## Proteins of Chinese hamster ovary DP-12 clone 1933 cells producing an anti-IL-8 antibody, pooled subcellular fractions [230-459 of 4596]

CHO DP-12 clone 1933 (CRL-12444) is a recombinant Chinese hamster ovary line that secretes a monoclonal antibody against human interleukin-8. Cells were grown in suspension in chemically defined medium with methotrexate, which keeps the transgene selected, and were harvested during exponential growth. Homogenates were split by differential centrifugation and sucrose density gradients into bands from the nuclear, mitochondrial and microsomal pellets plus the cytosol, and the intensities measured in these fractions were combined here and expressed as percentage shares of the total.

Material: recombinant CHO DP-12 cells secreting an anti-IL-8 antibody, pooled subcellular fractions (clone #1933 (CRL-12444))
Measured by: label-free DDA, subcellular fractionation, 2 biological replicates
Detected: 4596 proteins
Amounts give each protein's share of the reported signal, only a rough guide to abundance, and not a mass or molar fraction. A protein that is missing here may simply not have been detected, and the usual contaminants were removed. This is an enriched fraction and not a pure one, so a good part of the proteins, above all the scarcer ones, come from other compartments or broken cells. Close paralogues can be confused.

I79_021140 (Cytochrome b5) — 0.087%
I79_001211 (Phosphatidylethanolamine-binding protein 1) — 0.086%
I79_017147 (60S ribosomal protein L14) — 0.086%
I79_000086 (Bifunctional aminoacyl-tRNA synthetase) — 0.086%
I79_014170 (Lysosomal alpha-glucosidase) — 0.085%
I79_013775 (Proteasome subunit alpha type) — 0.085%
I79_017852 (40S ribosomal protein S9) — 0.085%
I79_013152 (Flotillin-1) — 0.084%
I79_013121 (Thioredoxin reductase 1, cytoplasmic) — 0.084%
I79_012939 (Eukaryotic translation initiation factor 2 subunit 3) — 0.083%
I79_016455 (Chloride intracellular channel protein) — 0.082%
H671_4g11813 (Endoplasmic reticulum resident protein 29) — 0.081%
I79_015933 (Macrophage migration inhibitory factor) — 0.079%
I79_004663 (Cytoplasmic dynein 1 heavy chain 1) — 0.079%
H671_7g18350 (Rho GDP-dissociation inhibitor 1) — 0.078%
I79_019587 (Guanine nucleotide-binding protein subunit gamma) — 0.078%
I79_003068 (60S ribosomal protein L7) — 0.077%
I79_022583 (60S ribosomal protein L7) — 0.077%
I79_008041 (Tropomyosin alpha-3 chain) — 0.077%
I79_001156 (Monofunctional C1-tetrahydrofolate synthase, mitochondrial) — 0.077%
I79_007989 (Farnesyl pyrophosphate synthetase) — 0.075%
I79_014020 (Nucleosome assembly protein 1-like 1) — 0.075%
I79_004417 (Cytochrome c, somatic) — 0.075%
I79_006097 (Utrophin) — 0.074%
I79_008044 (40S ribosomal protein S27) — 0.074%
I79_008638 (Malate dehydrogenase) — 0.074%
I79_002768 (Eukaryotic translation initiation factor 5A-1) — 0.074%
I79_006659 (Transforming protein RhoA) — 0.074%
I79_024941 (Calmodulin) — 0.073%
I79_026021 (14-3-3 protein epsilon) — 0.073%
I79_001919 (Non-specific lipid-transfer protein) — 0.072%
I79_016350 (Integrin beta) — 0.072%
H671_2g6045 (Band 4.1-like protein 2) — 0.072%
I79_006206 (ADP/ATP translocase 2) — 0.072%
I79_014816 (Poly(RC)-binding protein 2) — 0.071%
I79_001428 (Prohibitin-2) — 0.071%
I79_018814 (Ras-related protein Rab-11B) — 0.07%
I79_004073 (Eukaryotic translation initiation factor 2 subunit 1) — 0.07%
I79_009701 (Small nuclear ribonucleoprotein Sm D1) — 0.07%
I79_001065 (26S proteasome non-ATPase regulatory subunit 11) — 0.07%
I79_018166 (Coronin) — 0.07%
I79_008337 (Peroxiredoxin-2) — 0.07%
I79_016940 (40S ribosomal protein S26) — 0.07%
I79_002075 (Heat shock protein 105 kDa) — 0.07%
I79_010495 (Basement membrane-specific heparan sulfate proteoglycan core protein) — 0.069%
I79_023931 (Heterogeneous nuclear ribonucleoprotein A3) — 0.069%
I79_005991 (Fumarate hydratase, mitochondrial) — 0.069%
I79_015014 (60S ribosomal protein L32) — 0.069%
I79_022519 (Glutathione S-transferase A6) — 0.069%
I79_022518 (Glutathione S-transferase alpha-3) — 0.068%
I79_006608 (Mesencephalic astrocyte-derived neurotrophic factor) — 0.068%
I79_012596 (GTP-binding nuclear protein Ran) — 0.068%
I79_022299 (14-3-3 protein theta) — 0.067%
I79_008702 (Histone H2A type 1) — 0.067%
H671_3g8659 (Rab GDP dissociation inhibitor) — 0.067%
I79_018277 (Actin, gamma-enteric smooth muscle) — 0.067%
I79_005851 (Glucosidase 2 subunit beta) — 0.067%
I79_003123 (Calumenin) — 0.067%
I79_004283 (Sarcoplasmic/endoplasmic reticulum calcium ATPase 2) — 0.067%
I79_011865 (2-oxoglutarate dehydrogenase E1 component, mitochondrial) — 0.067%
I79_017439 (Triosephosphate isomerase) — 0.066%
I79_005053 (Small nuclear ribonucleoprotein-associated protein) — 0.066%
I79_004135 (60S ribosomal protein L21) — 0.066%
I79_009544 (Laminin subunit gamma-1) — 0.066%
I79_002199 (Proteasome endopeptidase complex) — 0.065%
I79_016844 (60S ribosomal protein L7a) — 0.065%
I79_005522 (Acyl-CoA-binding protein) — 0.065%
I79_020389 (Spectrin alpha chain, brain) — 0.064%
I79_023163 (60S ribosomal protein L34) — 0.064%
I79_008802 (26S protease regulatory subunit 7) — 0.064%
I79_007224 (Microsomal glutathione S-transferase 1) — 0.064%
I79_021290 (Septin-11) — 0.064%
I79_012586 (Vesicle-trafficking protein SEC22b) — 0.064%
I79_007504 (Glutathione synthetase) — 0.064%
I79_009303 (60S ribosomal protein L4) — 0.064%
I79_003209 (Actin-related protein 3) — 0.063%
I79_002575 (CAD protein) — 0.063%
I79_018809 (Heterogeneous nuclear ribonucleoprotein M) — 0.063%
I79_017016 (Epoxide hydrolase 1) — 0.062%
I79_011747 (Synaptic vesicle membrane protein VAT-1-like) — 0.062%
I79_003809 (EH domain-containing protein 4) — 0.062%
I79_006829 (Terpene cyclase/mutase family member) — 0.062%
RTCB (tRNA-splicing ligase RtcB homolog) — 0.062%
I79_000830 (Trifunctional purine biosynthetic protein adenosine-3) — 0.061%
I79_015556 (Phosphoglycerate kinase) — 0.061%
I79_009858 (Laminin subunit alpha-5) — 0.061%
I79_010854 (MICOS complex subunit MIC60) — 0.061%
I79_008068 (Protein S100-A13) — 0.061%
I79_013759 (60S ribosomal protein L7) — 0.06%
I79_019488 (Non-POU domain-containing octamer-binding protein) — 0.06%
I79_012575 (Calnexin) — 0.06%
I79_008601 (Elongation factor 1-beta) — 0.06%
I79_004204 (Syntaxin-12) — 0.06%
I79_003714 (40S ribosomal protein S6) — 0.06%
I79_018648 (Annexin) — 0.06%
AARS (Alanyl-tRNA synthetase, cytoplasmic) — 0.059%
I79_019395 (Proteasome endopeptidase complex) — 0.059%
I79_022367 (Nucleobindin-2) — 0.059%
I79_025249 (40S ribosomal protein S6) — 0.058%
I79_011700 (ATP-citrate synthase) — 0.058%
I79_006110 (NSFL1 cofactor p47) — 0.058%
I79_007391 (ATP synthase subunit alpha, mitochondrial) — 0.058%
I79_000386 (Heterogeneous nuclear ribonucleoprotein A3-like 1) — 0.058%
I79_013090 (Myosin-Vb) — 0.057%
I79_013472 (Nascent polypeptide-associated complex subunit alpha, muscle-specific form) — 0.057%
I79_021655 (Beta-actin-like protein 2) — 0.057%, detected in 1 of 2
I79_001345 (Peptidylprolyl isomerase) — 0.057%
I79_011709 (Ras-related protein Rab-5C) — 0.057%
I79_017597 (Barrier-to-autointegration factor) — 0.057%
I79_000956 (Na(+)/H(+) exchange regulatory cofactor NHE-RF) — 0.057%
SUCLG1 (Succinate--CoA ligase) — 0.056%
I79_004874 (Kinesin-like protein) — 0.056%
I79_003681 (Cathepsin B) — 0.056%
I79_008391 (ATP-dependent RNA helicase DDX39) — 0.056%
I79_002087 (High mobility group protein B1) — 0.055%
I79_013631 (40S ribosomal protein S10) — 0.055%
I79_011286 (Microtubule-associated protein) — 0.054%
I79_012389 (26S protease regulatory subunit 6B) — 0.054%
I79_012882 (Macrophage-capping protein) — 0.054%
I79_020192 (Ras GTPase-activating protein-binding protein 2) — 0.054%
I79_002699 (Myosin-10) — 0.053%
I79_006979 (Myoferlin) — 0.053%
I79_022973 (Heat shock cognate 71 kDa protein) — 0.053%
H671_1g1638 (Tropomyosin alpha-1 chain-like protein) — 0.052%
I79_012386 (rRNA 2-O-methyltransferase fibrillarin) — 0.052%
I79_020609 (Heme oxygenase 1) — 0.052%
H671_1g3381 (Protein S100) — 0.052%
I79_009926 (Aldose reductase) — 0.052%
H671_3g9744 (Proteasome subunit alpha type) — 0.052%
Srsf1 (Splicing factor, arginine/serine-rich 1) — 0.052%
I79_017805 (Eukaryotic translation initiation factor 4 gamma 1) — 0.052%
I79_011260 (Protein SET) — 0.051%
H671_6g15509 (Eukaryotic translation initiation factor 2 subunit 2) — 0.05%
I79_008315 (26S protease regulatory subunit 8) — 0.05%
I79_006060 (Nucleolar RNA helicase 2) — 0.05%
I79_012448 (Triosephosphate isomerase) — 0.05%
I79_013425 (CD166 antigen) — 0.05%
I79_009859 (40S ribosomal protein S21) — 0.049%
I79_025636 (UDP-glucose 6-dehydrogenase) — 0.049%
I79_019620 (Flotillin-2) — 0.049%
I79_013537 (ELAV-like protein) — 0.049%
I79_014182 (Myosin-Ic) — 0.049%
H671_2g5922 (GTP-binding nuclear protein Ran) — 0.048%
I79_017410 (Sulfated glycoprotein 1) — 0.048%
I79_010658 (Prolyl 4-hydroxylase subunit alpha-1) — 0.048%
I79_025665 (Histone H2B) — 0.047%
H671_3g9147 (Heterogeneous nuclear ribonucleoprotein G) — 0.047%
I79_022785 (Cytochrome b-c1 complex subunit 2, mitochondrial) — 0.047%
I79_020407 (Ribose-phosphate pyrophosphokinase 2) — 0.047%
I79_019750 (Peroxiredoxin-5, mitochondrial) — 0.047%
I79_003042 (CD44 antigen) — 0.047%
I79_002331 (Actin-related protein 2/3 complex subunit 4) — 0.046%
I79_009344 (ATP-dependent RNA helicase DDX1) — 0.046%
I79_004454 (Programmed cell death 6-interacting protein) — 0.046%
I79_009233 (40S ribosomal protein S15) — 0.046%
I79_008220 (Far upstream element-binding protein 2) — 0.046%
I79_014532 (Sushi, von Willebrand factor type A, EGF and pentraxin domain-containing protein 1) — 0.046%
I79_017545 (Serine/threonine-protein phosphatase 2A 65 kDa regulatory subunit A alpha isoform) — 0.046%
I79_002045 (GrpE protein homolog) — 0.046%
I79_016839 (Alpha-N-acetylgalactosaminidase) — 0.046%
I79_015182 (Prolow-density lipoprotein receptor-related protein 1) — 0.046%
I79_020842 (Golgi-associated plant pathogenesis-related protein 1) — 0.046%
I79_017232 (Legumain) — 0.046%
I79_004556 (Acidic leucine-rich nuclear phosphoprotein 32 family member E) — 0.046%
I79_001877 (Destrin) — 0.045%
I79_008549 (Proteasome activator complex subunit 1) — 0.045%
I79_015922 (Small nuclear ribonucleoprotein Sm D3) — 0.045%
I79_011006 (Guanine nucleotide-binding protein subunit beta-2-like 1) — 0.045%
I79_023964 (Putative ATP-dependent RNA helicase DDX17) — 0.045%
I79_010126 (Histone H3.1t) — 0.045%
H671_1g2859 (Glutathione S-transferase) — 0.044%
I79_021963 (Aldose reductase-related protein 2) — 0.044%
I79_003173 (Acid ceramidase) — 0.044%
H671_1g2886 (High mobility group protein B1) — 0.044%
I79_017308 (SH3 domain-binding glutamic acid-rich-like protein) — 0.044%
I79_000753 (Sodium/potassium-transporting ATPase subunit beta) — 0.044%
I79_010564 (Microtubule-associated protein 1B) — 0.044%
I79_018284 (Bifunctional methylenetetrahydrofolate dehydrogenase/cyclohydrolase, mitochondrial) — 0.044%
I79_009045 (Ran-specific GTPase-activating protein) — 0.044%
I79_010001 (40S ribosomal protein S24) — 0.044%
I79_013434 (Endoplasmic reticulum resident protein ERp44) — 0.044%
I79_018582 (Hsc70-interacting protein) — 0.044%
I79_019209 (Putative phospholipase B-like 2) — 0.044%
I79_004785 (Septin-9) — 0.043%
I79_022091 (Protein kinase C delta-binding protein) — 0.043%
I79_005692 (Importin subunit beta-1) — 0.043%
H671_4g11994 (Coronin) — 0.043%
I79_006476 (Coatomer subunit alpha) — 0.043%
I79_013994 (Splicing factor, arginine/serine-rich 7) — 0.043%
LONP1 (Lon protease homolog, mitochondrial) — 0.043%
I79_011604 (116 kDa U5 small nuclear ribonucleoprotein component) — 0.042%
I79_007036 (ATP-binding cassette sub-family E member 1) — 0.042%
I79_016187 (Nuclear migration protein nudC) — 0.042%
I79_003032 (Caprin-1) — 0.042%
I79_019246 (40S ribosomal protein S18) — 0.042%
I79_002617 (Dolichyl-diphosphooligosaccharide--protein glycosyltransferase subunit 2) — 0.041%
I79_025008 (60S ribosomal protein L32) — 0.041%
I79_006852 (6-phosphofructokinase) — 0.041%
H671_1g2915 (Guanine nucleotide-binding protein subunit beta-4) — 0.041%
I79_007624 (Rho-associated protein kinase 2) — 0.041%
I79_007174 (Splicing factor, proline-and glutamine-rich) — 0.041%
I79_004602 (26S proteasome non-ATPase regulatory subunit 4) — 0.041%
I79_020002 (60S ribosomal protein L19) — 0.041%
I79_019691 (Cytochrome c oxidase subunit 5A, mitochondrial) — 0.041%
I79_006890 (Adenylate kinase 2, mitochondrial) — 0.041%
I79_000613 (Disks large-like 1) — 0.04%
I79_025440 (Cathepsin L1) — 0.04%
I79_001394 (Putative ribosomal RNA methyltransferase NOP2) — 0.04%
I79_010498 (Cell division control protein 42-like) — 0.04%
I79_017591 (Ras-related protein Rab-1B) — 0.04%
I79_002218 (Guanine nucleotide-binding protein G(S) subunit alpha isoforms XLas) — 0.04%
I79_001606 (Ras-related protein Ral-A) — 0.04%
I79_014432 (F-actin-capping protein subunit beta) — 0.04%
I79_001340 (Serine/threonine-protein kinase WNK2) — 0.04%
H671_3g9883 (Transaldolase) — 0.04%
I79_014035 (Glycerol-3-phosphate dehydrogenase) — 0.039%
I79_009897 (Uncharacterized protein C20orf135-like) — 0.039%
I79_016691 (26S proteasome non-ATPase regulatory subunit 7) — 0.039%
I79_002952 (Alcohol dehydrogenase) — 0.039%
I79_013165 (ATP-binding cassette sub-family F member 1) — 0.039%
I79_011272 (Cytochrome b-c1 complex subunit 1, mitochondrial) — 0.039%
I79_005087 (Regulator of nonsense transcripts 1) — 0.038%
I79_015375 (Plectin-1) — 0.038%
I79_005451 (Annexin) — 0.038%
I79_016799 (60S ribosomal protein L10) — 0.038%
I79_003485 (U5 small nuclear ribonucleoprotein 200 kDa helicase) — 0.038%
I79_019291 (AP-2 complex subunit alpha-1) — 0.038%
I79_000350 (Succinyl-CoA ligase) — 0.038%
I79_013473 (Prostaglandin E synthase 3) — 0.038%
I79_010758 (Ras and Rab interactor-like protein) — 0.037%